## Slco1a6 – Solute carrier organic anion transporter family member 1A6, Mus musculus

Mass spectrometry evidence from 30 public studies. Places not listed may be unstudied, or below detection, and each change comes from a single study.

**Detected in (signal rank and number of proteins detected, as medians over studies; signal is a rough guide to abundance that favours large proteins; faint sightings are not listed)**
- brain endothelial cells	rank 1400 of 4900 (2 studies, 830 to 2000)
- urine	rank 790 of 1300 (2 studies, 270 to 1300)
- kidney	rank 1600 of 5200 (20 studies, middle half 1400 to 2700)
- kidney tubules	rank 1800 of 6100 (2 studies)
- brain	rank 5000 of 11000 (1 study)
- kidney glomerulus	rank 4800 of 8800 (1 study)

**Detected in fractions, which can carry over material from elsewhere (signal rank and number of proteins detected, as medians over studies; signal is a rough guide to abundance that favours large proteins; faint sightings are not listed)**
- kidney, integral membranes	rank 250 of 1700 (1 study)

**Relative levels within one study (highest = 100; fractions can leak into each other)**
- kidney 100, brain 9, liver 3
- kidney 100, liver 26, brain 17

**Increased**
- kidney of C57BL/6J mice; 4 weeks vs 1 week of age: 1.7x (n=10)
- liver of C57BL/6J mice; 4 weeks vs 1 week of age: 15x (n=10)

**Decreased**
- kidney of adult mice; unilateral ureteral obstruction vs sham operation: quantified only in Sham (n=5)
- kidney of mice with hepatocyte-specific Uox deletion and control mice; liver-specific Uox knockout vs control: 1.7x (n=6)
- liver of mice; advanced NASH (fibrotic) vs normal: 2.9x (n=8)

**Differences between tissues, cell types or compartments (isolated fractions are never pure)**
- Mus musculus; brain capillary fraction vs whole brain lysate: quantified only in brain capillaries (n=4)
- Mus musculus; isolated brain endothelial cells vs full brain tissue: quantified only in Brain endothelial cells (n=4)
- Mus musculus; kidney vs brain: 11x higher (n=2)
- Mus musculus; kidney vs brain: 5.7x higher (n=2)
- Mus musculus; liver vs brain: 1.5x higher (n=2)
- Mus musculus; lung vs kidney: quantified only in kidney (n=3)